At2g25355 – Ribosomal RNA-processing protein 40, Arabidopsis thaliana

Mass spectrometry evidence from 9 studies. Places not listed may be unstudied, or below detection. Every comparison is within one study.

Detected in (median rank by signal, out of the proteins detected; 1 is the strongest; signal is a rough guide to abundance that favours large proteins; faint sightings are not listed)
whole plant	no. 1900 of 8500 (2 studies, 1700 to 2200)
seed	no. 2700 of 7800 (1 study)
root	no. 3600 of 7100 (2 studies, 3000 to 4300)

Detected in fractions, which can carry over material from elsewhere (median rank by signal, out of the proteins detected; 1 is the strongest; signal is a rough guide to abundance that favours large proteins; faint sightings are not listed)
cell suspension culture, soluble fraction	no. 1700 of 6000 (1 study)

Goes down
heterozygous uS10c deletion vs wild type [3-day-old Arabidopsis thaliana seedlings]: 5.6x (n=3)
snap33-1 mutant vs wild type [12-day-old Arabidopsis thaliana seedlings]: 2.1x (n=3)
nitrogen starvation vs control with nitrogen, in atg7 knockout [Arabidopsis thaliana plants]: 1.7x (n=4)
carbon starvation vs control with carbon, in atg8 nine-gene mutant [Arabidopsis thaliana plants]: 1.7x (n=4)
nitrogen starvation vs control with nitrogen, in atg8 nine-gene mutant [Arabidopsis thaliana plants]: 1.9x (n=4)

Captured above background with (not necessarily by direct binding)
CASP1-TurboID vs plasma membrane TurboID (SYP122) [streptavidin pull-downs from roots of Arabidopsis thaliana seedlings fed biotin]: quantified only in CASP1-TurboID (n=3)